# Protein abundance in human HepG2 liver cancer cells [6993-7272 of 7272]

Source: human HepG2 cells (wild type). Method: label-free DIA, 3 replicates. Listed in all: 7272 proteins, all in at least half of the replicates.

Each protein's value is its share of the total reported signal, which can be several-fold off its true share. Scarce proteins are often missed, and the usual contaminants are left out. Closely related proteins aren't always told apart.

gene,accession,name,amount (ppm),found_in
CENPP,Q6IPU0,Centromere protein P,0.53,3/3
RLIM,Q9NVW2,E3 ubiquitin-protein ligase RLIM,0.53,3/3
VMP1,Q96GC9,Vacuole membrane protein 1,0.53,2/3
FBXL4,Q9UKA2,F-box/LRR-repeat protein 4,0.53,3/3
LIFR,P42702,Leukemia inhibitory factor receptor,0.53,3/3
ZNG1E,Q5RIA9,Zinc-regulated GTPase metalloprotein activator 1E,0.53,3/3
C1QTNF3,Q9BXJ4,Complement C1q tumor necrosis factor-related protein 3,0.53,3/3
AKAP7,Q9P0M2,A-kinase anchor protein 7 isoform gamma,0.52,3/3
SLC16A1,P53985,Monocarboxylate transporter 1,0.52,3/3
PIK3CB,P42338,"Phosphatidylinositol 4,5-bisphosphate 3-kinase catalytic subunit beta isoform",0.52,3/3
PYGO2,Q9BRQ0,Pygopus homolog 2,0.52,3/3
WFIKKN1,Q96NZ8,"WAP, Kazal, immunoglobulin, Kunitz and NTR domain-containing protein 1",0.51,3/3
CHADL,Q6NUI6,Chondroadherin-like protein,0.51,3/3
NMB,P08949,Neuromedin-B,0.51,2/3
BAMBI,Q13145,BMP and activin membrane-bound inhibitor homolog,0.51,2/3
ST6GALNAC4,Q9H4F1,"Alpha-N-acetyl-neuraminyl-2,3-beta-galactosyl-1,3-N-acetyl-galactosaminide alpha-2,6-sialyltransferase",0.5,3/3
ADGRL3,Q9HAR2,Adhesion G protein-coupled receptor L3,0.5,2/3
C17orf100,A8MU93,Uncharacterized protein C17orf100,0.5,3/3
CPLX1,O14810,Complexin-1,0.5,2/3
SENP5,Q96HI0,Sentrin-specific protease 5,0.5,2/3
RAP1GAP,P47736,Rap1 GTPase-activating protein 1,0.5,3/3
KNL1,Q8NG31,Outer kinetochore KNL1 complex subunit KNL1,0.49,3/3
RNF6,Q9Y252,E3 ubiquitin-protein ligase RNF6,0.49,3/3
SLC16A10,Q8TF71,Monocarboxylate transporter 10,0.49,3/3
POLE2,P56282,DNA polymerase epsilon subunit 2,0.48,3/3
LMO4,P61968,LIM domain transcription factor LMO4,0.48,3/3
GNPTAB,Q3T906,N-acetylglucosamine-1-phosphotransferase subunits alpha/beta,0.48,3/3
SPATA2,Q9UM82,Spermatogenesis-associated protein 2,0.48,3/3
ZNF414,Q96IQ9,Zinc finger protein 414,0.48,2/3
IFT22,Q9H7X7,Intraflagellar transport protein 22 homolog,0.48,3/3
HID1,Q8IV36,Protein HID1,0.47,3/3
ZNF3,P17036,Zinc finger protein 3,0.47,3/3
LIG4,P49917,DNA ligase 4,0.47,3/3
RNF168,Q8IYW5,E3 ubiquitin-protein ligase RNF168,0.47,3/3
PGAP6,Q9HCN3,Post-GPI attachment to proteins factor 6,0.47,3/3
DEPDC5,H0Y770,GATOR1 complex protein DEPDC5,0.47,3/3
DGAT1,O75907,Diacylglycerol O-acyltransferase 1,0.46,3/3
ELP6,Q0PNE2,Elongator complex protein 6,0.46,2/3
PSRC1,Q6PGN9,Proline/serine-rich coiled-coil protein 1,0.46,3/3
TINF2,Q9BSI4,TERF1-interacting nuclear factor 2,0.46,3/3
TGS1,Q96RS0,Trimethylguanosine synthase,0.46,2/3
ZNF280D,Q6N043,Zinc finger protein 280D,0.45,2/3
COL16A1,Q07092,Collagen alpha-1(XVI) chain,0.45,3/3
IRF5,Q13568,Interferon regulatory factor 5,0.45,3/3
RHOU,Q7L0Q8,Rho-related GTP-binding protein RhoU,0.45,3/3
RGS10,O43665,Regulator of G-protein signaling 10,0.45,2/3
PTDSS1,P48651,Phosphatidylserine synthase 1,0.45,2/3
ZSCAN31,Q96LW9,Zinc finger and SCAN domain-containing protein 31,0.44,3/3
APOBEC3B/APOBEC3A,Q9UH17,DNA dC->dU-editing enzyme APOBEC-3B,0.44,3/3
AMOT,Q4VCS5,Angiomotin,0.44,3/3
MCF2L,O15068,Guanine nucleotide exchange factor DBS,0.44,2/3
TBC1D1,Q86TI0,TBC1 domain family member 1,0.44,3/3
MELTF,P08582,Melanotransferrin,0.43,2/3
PCGF5,Q86SE9,Polycomb group RING finger protein 5,0.43,3/3
VPS9D1,Q9Y2B5,VPS9 domain-containing protein 1,0.43,2/3
HEMK2,Q9Y5N5,Methyltransferase HEMK2,0.43,3/3
TTC3,P53804,E3 ubiquitin-protein ligase TTC3,0.43,3/3
RMI1,Q9H9A7,RecQ-mediated genome instability protein 1,0.43,3/3
ZFP37,Q9Y6Q3,Zinc finger protein 37 homolog,0.42,3/3
KLHL7,Q8IXQ5,Kelch-like protein 7,0.42,3/3
ENGASE,Q8NFI3,Cytosolic endo-beta-N-acetylglucosaminidase,0.41,3/3
STK10,O94804,Serine/threonine-protein kinase 10,0.41,3/3
ABCC11,Q96J66,ATP-binding cassette sub-family C member 11,0.41,3/3
ZC3H12A,Q5D1E8,Endoribonuclease ZC3H12A,0.41,2/3
USP2,O75604,Ubiquitin carboxyl-terminal hydrolase 2,0.41,3/3
GPAT3,Q53EU6,Glycerol-3-phosphate acyltransferase 3,0.41,2/3
UEVLD,Q8IX04,Ubiquitin-conjugating enzyme E2 variant 3,0.41,3/3
ZNF221,Q9UK13,Zinc finger protein 221,0.4,2/3
ZNF664,Q8N3J9,Zinc finger protein 664,0.4,2/3
TMED3,Q9Y3Q3,Transmembrane emp24 domain-containing protein 3,0.4,3/3
TCF3,P15923,Transcription factor E2-alpha,0.4,3/3
RGPD5,Q99666,RANBP2-like and GRIP domain-containing protein 5/6,0.4,3/3
CARD10,Q9BWT7,Caspase recruitment domain-containing protein 10,0.39,3/3
CBFA2T2,O43439,Protein CBFA2T2,0.39,3/3
PLAGL2,Q9UPG8,Zinc finger protein PLAGL2,0.39,3/3
CHKB,Q9Y259,Choline/ethanolamine kinase,0.39,2/3
POLR3GL,Q9BT43,DNA-directed RNA polymerase III subunit RPC7-like,0.39,2/3
PCDHB2,Q9Y5E7,Protocadherin beta-2,0.38,3/3
MSL1,Q68DK7,Male-specific lethal 1 homolog,0.38,3/3
ABHD5,Q8WTS1,1-acylglycerol-3-phosphate O-acyltransferase ABHD5,0.38,3/3
MSMO1,Q15800,Methylsterol monooxygenase 1,0.38,2/3
IL17RA,Q96F46,Interleukin-17 receptor A,0.38,3/3
PLEKHB1,Q9UF11,Pleckstrin homology domain-containing family B member 1,0.38,2/3
SMURF1,Q9HCE7,E3 ubiquitin-protein ligase SMURF1,0.38,2/3
HMGXB4,Q9UGU5,HMG domain-containing protein 4,0.37,2/3
LRP10,Q7Z4F1,Low-density lipoprotein receptor-related protein 10,0.37,3/3
EPN2,O95208,Epsin-2,0.37,3/3
TGFA,P01135,Protransforming growth factor alpha,0.37,3/3
TAF1B,Q53T94,TATA box-binding protein-associated factor RNA polymerase I subunit B,0.37,3/3
UBE2J1,Q9Y385,Ubiquitin-conjugating enzyme E2 J1,0.37,3/3
CINP,Q9BW66,Cyclin-dependent kinase 2-interacting protein,0.37,3/3
ELP5,Q8TE02,Elongator complex protein 5,0.36,3/3
LRRC8E,Q6NSJ5,Volume-regulated anion channel subunit LRRC8E,0.36,3/3
POLH,Q9Y253,DNA polymerase eta,0.36,3/3
KALRN,O60229,Kalirin,0.36,3/3
SNAP47,Q5SQN1,Synaptosomal-associated protein 47,0.36,3/3
GCKR,Q14397,Glucokinase regulatory protein,0.35,3/3
TCN2,P20062,Transcobalamin-2,0.35,2/3
BORA,Q6PGQ7,Protein aurora borealis,0.35,3/3
MBOAT7,Q96N66,Membrane-bound acylglycerophosphatidylinositol O-acyltransferase MBOAT7,0.35,3/3
C11orf52,Q96A22,Uncharacterized protein C11orf52,0.35,3/3
GPATCH3,Q96I76,G patch domain-containing protein 3,0.35,3/3
E2F8,A0AVK6,Transcription factor E2F8,0.34,3/3
FOXA2,Q9Y261,Hepatocyte nuclear factor 3-beta,0.34,2/3
COL9A3,Q14050,Collagen alpha-3(IX) chain,0.34,2/3
ZBTB14,O43829,Zinc finger and BTB domain-containing protein 14,0.34,3/3
ZNF526,Q8TF50,Zinc finger protein 526,0.34,3/3
ZNF7,P17097,Zinc finger protein 7,0.33,3/3
ST3GAL2,Q16842,"CMP-N-acetylneuraminate-beta-galactosamide-alpha-2,3-sialyltransferase 2",0.33,3/3
SLC11A2,P49281,Natural resistance-associated macrophage protein 2,0.33,2/3
MGAT5,Q09328,"Alpha-1,6-mannosylglycoprotein 6-beta-N-acetylglucosaminyltransferase A",0.33,2/3
STIL,Q15468,SCL-interrupting locus protein,0.33,3/3
GNPTG,Q9UJJ9,N-acetylglucosamine-1-phosphotransferase subunit gamma,0.32,3/3
ESRRA,P11474,Steroid hormone receptor ERR1,0.31,3/3
WHR1,P49842,Winged helix repair factor 1,0.31,2/3
TXNL4B,Q9NX01,Thioredoxin-like protein 4B,0.31,2/3
ZNF696,Q9H7X3,Zinc finger protein 696,0.31,3/3
TBC1D12,O60347,TBC1 domain family member 12,0.31,3/3
RBL2,Q08999,Retinoblastoma-like protein 2,0.31,3/3
MT1B,P07438,Metallothionein-1B,0.31,2/3
PLEKHM2,Q8IWE5,Pleckstrin homology domain-containing family M member 2,0.31,3/3
MAP3K11,Q16584,Mitogen-activated protein kinase kinase kinase 11,0.31,3/3
LOC728743,B7ZLF3,C2H2-type domain-containing protein,0.3,3/3
MTSS1,O43312,Protein MTSS 1,0.3,3/3
RBL1,P28749,Retinoblastoma-like protein 1,0.3,3/3
TM2D3,Q9BRN9,TM2 domain-containing protein 3,0.3,3/3
RMDN2,Q96LZ7,Regulator of microtubule dynamics protein 2,0.3,3/3
DGCR6L,Q9BY27,Protein DGCR6L,0.3,3/3
EHD3,Q9NZN3,EH domain-containing protein 3,0.3,2/3
SARG,Q9BW04,Specifically androgen-regulated gene protein,0.3,3/3
RUNDC1,Q96C34,RUN domain-containing protein 1,0.3,2/3
PPP2R2D,Q66LE6,Serine/threonine-protein phosphatase 2A 55 kDa regulatory subunit B delta isoform,0.3,2/3
DVL1,O14640,Segment polarity protein dishevelled homolog DVL-1,0.29,3/3
SPNS1,Q9H2V7,Protein spinster homolog 1,0.29,3/3
EP400P1,Q6ZTU2,Putative EP400-like protein,0.29,3/3
ZNF791,Q3KP31,Zinc finger protein 791,0.29,3/3
ULK3,Q6PHR2,Serine/threonine-protein kinase ULK3,0.29,3/3
MINDY1,Q8N5J2,Ubiquitin carboxyl-terminal hydrolase MINDY-1,0.29,3/3
BBS2,Q9BXC9,BBSome complex member BBS2,0.28,3/3
CNK3/IPCEF1/CNKSR3,G9CGD6,CNK3/IPCEF1 fusion protein,0.28,2/3
SRGAP1,Q7Z6B7,SLIT-ROBO Rho GTPase-activating protein 1,0.28,3/3
CCNT2,O60583,Cyclin-T2,0.28,3/3
DIS3L,Q8TF46,DIS3-like exonuclease 1,0.28,2/3
DYNC2LI1,Q8TCX1,Cytoplasmic dynein 2 light intermediate chain 1,0.27,2/3
CTSV,O60911,Cathepsin L2,0.27,2/3
AP1S3,Q96PC3,AP-1 complex subunit sigma-3,0.27,3/3
FEM1A,Q9BSK4,Protein fem-1 homolog A,0.27,2/3
TMEM167A,Q8TBQ9,Protein kish-A,0.27,3/3
DUSP6,Q16828,Dual specificity protein phosphatase 6,0.27,2/3
SGO2,Q562F6,Shugoshin 2,0.27,3/3
ERRFI1,Q9UJM3,ERBB receptor feedback inhibitor 1,0.27,3/3
ABHD6,Q9BV23,Monoacylglycerol lipase ABHD6,0.27,3/3
ZNF142,A0A7P0N7C4,Zinc finger protein 142,0.26,3/3
LRP6,O75581,Low-density lipoprotein receptor-related protein 6,0.26,3/3
HIVEP1,P15822,Zinc finger protein 40,0.26,2/3
MBP,P02686,Myelin basic protein,0.26,3/3
DMGDH,Q9UI17,"Dimethylglycine dehydrogenase, mitochondrial",0.26,2/3
PLEKHA2,Q9HB19,Pleckstrin homology domain-containing family A member 2,0.25,3/3
LRRC14,Q15048,Leucine-rich repeat-containing protein 14,0.25,3/3
DYNC2I2,Q96EX3,Cytoplasmic dynein 2 intermediate chain 2,0.25,3/3
KDM4C,Q9H3R0,Lysine-specific demethylase 4C,0.25,3/3
XBP1,P17861,X-box-binding protein 1,0.25,3/3
TNFRSF12A,Q9NP84,Tumor necrosis factor receptor superfamily member 12A,0.25,2/3
E4F1,Q66K89,Transcription factor E4F1,0.24,2/3
CBX2,Q14781,Chromobox protein homolog 2,0.24,3/3
KAT6B,A0A3B3ISD5,histone acetyltransferase,0.24,2/3
KCTD10,Q9H3F6,BTB/POZ domain-containing adapter for CUL3-mediated RhoA degradation protein 3,0.24,3/3
ETNPPL,Q8TBG4,Ethanolamine-phosphate phospho-lyase,0.24,3/3
CGREF1,Q99674,Cell growth regulator with EF hand domain protein 1,0.24,3/3
TBC1D2,Q9BYX2,TBC1 domain family member 2A,0.24,2/3
BTBD2,Q9BX70,BTB/POZ domain-containing protein 2,0.23,3/3
GATA2,P23769,Endothelial transcription factor GATA-2,0.23,2/3
TECPR2,O15040,Tectonin beta-propeller repeat-containing protein 2,0.23,3/3
WDR45,Q9Y484,WD repeat domain phosphoinositide-interacting protein 4,0.23,3/3
MBTD1,Q05BQ5,MBT domain-containing protein 1,0.23,3/3
FBXO21,O94952,F-box only protein 21,0.23,3/3
ASNSD1,Q9NWL6,Asparagine synthetase domain-containing protein 1,0.23,2/3
RNF14,Q9UBS8,E3 ubiquitin-protein ligase RNF14,0.22,2/3
VPS13D,Q5THJ4,Intermembrane lipid transfer protein VPS13D,0.22,2/3
ING3,Q9NXR8,Inhibitor of growth protein 3,0.22,2/3
SGK2,Q9HBY8,Serine/threonine-protein kinase Sgk2,0.22,3/3
ADAT1,Q9BUB4,tRNA-specific adenosine deaminase 1,0.22,3/3
ETV3,P41162,ETS translocation variant 3,0.22,3/3
ANKS4B,Q8N8V4,Ankyrin repeat and SAM domain-containing protein 4B,0.22,3/3
ANKRD26,Q9UPS8,Ankyrin repeat domain-containing protein 26,0.21,3/3
POLK,Q9UBT6,DNA polymerase kappa,0.21,3/3
E2F3,O00716,Transcription factor E2F3,0.21,3/3
ELFN1,P0C7U0,Protein ELFN1,0.21,2/3
PHF2,O75151,Lysine-specific demethylase PHF2,0.21,3/3
COP1,Q8NHY2,E3 ubiquitin-protein ligase COP1,0.21,2/3
SERPINB7,O75635,Serpin B7,0.21,2/3
FRK,P42685,Tyrosine-protein kinase FRK,0.21,2/3
FAM241A,Q8N8J7,Uncharacterized protein FAM241A,0.2,3/3
PHF1,O43189,PHD finger protein 1,0.2,3/3
FZD6,O60353,Frizzled-6,0.2,2/3
GLCCI1,Q86VQ1,Glucocorticoid-induced transcript 1 protein,0.2,3/3
EXO1,Q9UQ84,Exonuclease 1,0.2,3/3
ULK1,O75385,Serine/threonine-protein kinase ULK1,0.19,2/3
CENPK,Q9BS16,Centromere protein K,0.19,2/3
ARHGEF17,Q96PE2,Rho guanine nucleotide exchange factor 17,0.19,2/3
PALB2,Q86YC2,Partner and localizer of BRCA2,0.18,3/3
ALDOB,P05062,Fructose-bisphosphate aldolase B,0.18,3/3
TECPR1,Q7Z6L1,Tectonin beta-propeller repeat-containing protein 1,0.18,3/3
MFAP3,P55082,Microfibril-associated glycoprotein 3,0.18,3/3
OMA1,Q96E52,"Metalloendopeptidase OMA1, mitochondrial",0.18,2/3
ZNF587,Q96SQ5,Zinc finger protein 587,0.18,3/3
ZNF646,O15015,Zinc finger protein 646,0.17,3/3
PITPNM2,Q9BZ72,Membrane-associated phosphatidylinositol transfer protein 2,0.17,2/3
BMP4,P12644,Bone morphogenetic protein 4,0.17,3/3
HOXD1,Q9GZZ0,Homeobox protein Hox-D1,0.17,2/3
DEPDC7,Q96QD5,DEP domain-containing protein 7,0.16,3/3
RIT1,Q92963,GTP-binding protein Rit1,0.16,3/3
TIGD2,Q4W5G0,Tigger transposable element-derived protein 2,0.16,3/3
OSGEPL1,Q9H4B0,"tRNA N6-adenosine threonylcarbamoyltransferase, mitochondrial",0.15,2/3
DIP2A,Q14689,Disco-interacting protein 2 homolog A,0.15,3/3
SELENON,Q9NZV5,Selenoprotein N,0.15,2/3
MAF1,Q9H063,Repressor of RNA polymerase III transcription MAF1 homolog,0.15,2/3
NPHP3,Q7Z494,Nephrocystin-3,0.15,3/3
UPF3A,Q9H1J1,Regulator of nonsense transcripts 3A,0.15,3/3
B4GALT4,O60513,"Beta-1,4-galactosyltransferase 4",0.15,3/3
ECM1,Q16610,Extracellular matrix protein 1,0.14,3/3
ATF6B,Q99941,Cyclic AMP-dependent transcription factor ATF-6 beta,0.14,3/3
NCOA1,Q15788,Nuclear receptor coactivator 1,0.14,2/3
IL1R1,P14778,Interleukin-1 receptor type 1,0.14,2/3
MARCHF6,O60337,E3 ubiquitin-protein ligase MARCHF6,0.14,2/3
RTEL1,Q9NZ71,Regulator of telomere elongation helicase 1,0.14,3/3
GPATCH2L,Q9NWQ4,G patch domain-containing protein 2-like,0.13,2/3
ZNF507,Q8TCN5,Zinc finger protein 507,0.13,3/3
FOXJ3,Q9UPW0,Forkhead box protein J3,0.13,2/3
REV1,Q9UBZ9,DNA repair protein REV1,0.13,3/3
ZFC3H1,O60293,Zinc finger C3H1 domain-containing protein,0.13,3/3
RHBDD1,Q8TEB9,Rhomboid-related protein 4,0.13,3/3
ITPR1,Q14643,"Inositol 1,4,5-trisphosphate-gated calcium channel ITPR1",0.13,3/3
SLC16A7,O60669,Monocarboxylate transporter 2,0.13,3/3
MIER3,Q7Z3K6,Mesoderm induction early response protein 3,0.12,2/3
TMEM222,H0Y861,"Chromosome 1 open reading frame 160, isoform CRA_e",0.12,3/3
NET1,Q7Z628,Neuroepithelial cell-transforming gene 1 protein,0.12,2/3
TTC12,Q9H892,Tetratricopeptide repeat protein 12,0.12,3/3
TRAF3IP2,O43734,E3 ubiquitin ligase TRAF3IP2,0.11,3/3
CCSAP,Q6IQ19,"Centriole, cilia and spindle-associated protein",0.11,3/3
DTX3,Q8N9I9,Probable E3 ubiquitin-protein ligase DTX3,0.11,2/3
CRYBG2,Q8N1P7,Beta/gamma crystallin domain-containing protein 2,0.11,2/3
HELB,Q8NG08,DNA helicase B,0.11,2/3
ZNF530,Q6P9A1,Zinc finger protein 530,0.1,2/3
PCGF3,Q3KNV8,Polycomb group RING finger protein 3,0.1,3/3
CNTROB,Q8N137,Centrobin,0.099,2/3
PLEKHG3,A1L390,Pleckstrin homology domain-containing family G member 3,0.099,3/3
RIPK4,P57078,Receptor-interacting serine/threonine-protein kinase 4,0.098,3/3
SLC22A7,Q9Y694,Solute carrier family 22 member 7,0.097,2/3
MITD1,Q8WV92,MIT domain-containing protein 1,0.097,3/3
NPC1L1,Q9UHC9,NPC1-like intracellular cholesterol transporter 1,0.097,3/3
PODXL2,Q9NZ53,Podocalyxin-like protein 2,0.095,3/3
MPHOSPH9,Q99550,M-phase phosphoprotein 9,0.095,3/3
C22orf39,Q6P5X5,Synaptic plasticity regulator PANTS,0.094,3/3
PCBP2,F8VRH0,Poly(rC) binding protein 2,0.094,2/3
DPF1,Q92782,Zinc finger protein neuro-d4,0.093,2/3
RHOBTB1,O94844,Rho-related BTB domain-containing protein 1,0.093,2/3
DNAJB9,Q9UBS3,DnaJ homolog subfamily B member 9,0.085,3/3
VANGL1,Q8TAA9,Vang-like protein 1,0.084,3/3
CDKL5,O76039,Cyclin-dependent kinase-like 5,0.076,2/3
MFSD1,Q9H3U5,Lysosomal dipeptide transporter MFSD1,0.075,2/3
ZYG11B,Q9C0D3,Protein zyg-11 homolog B,0.075,2/3
ITFG2,Q969R8,KICSTOR complex protein ITFG2,0.073,3/3
ZNF888,P0CJ79,Zinc finger protein 888,0.068,2/3
RIN3,Q8TB24,Ras and Rab interactor 3,0.067,2/3
MAN1B1,Q9UKM7,"Endoplasmic reticulum mannosyl-oligosaccharide 1,2-alpha-mannosidase",0.059,2/3
ZNF276,Q8N554,Zinc finger protein 276,0.058,2/3
ZNF133,P52736,Zinc finger protein 133,0.055,2/3
CALN1,Q9BXU9,Calcium-binding protein 8,0.055,2/3
RAB3IL1,Q8TBN0,Guanine nucleotide exchange factor for Rab-3A,0.053,2/3
BDP1,A6H8Y1,Transcription factor TFIIIB component B'' homolog,0.052,3/3
CNST,Q6PJW8,Consortin,0.049,2/3
LOX,P28300,Protein-lysine 6-oxidase,0.049,3/3
ZNF813,Q6ZN06,Zinc finger protein 813,0.048,2/3
RWDD3,Q9Y3V2,RWD domain-containing protein 3,0.037,3/3
ABCC10,Q5T3U5,ATP-binding cassette sub-family C member 10,0.035,3/3
GPATCH2,Q9NW75,G patch domain-containing protein 2,0.031,2/3
LRIG2,O94898,Leucine-rich repeats and immunoglobulin-like domains protein 2,0.028,2/3
MT1A,P04731,Metallothionein-1A,0.022,2/3
INPP5E,Q9NRR6,Phosphatidylinositol polyphosphate 5-phosphatase type IV,0.02,2/3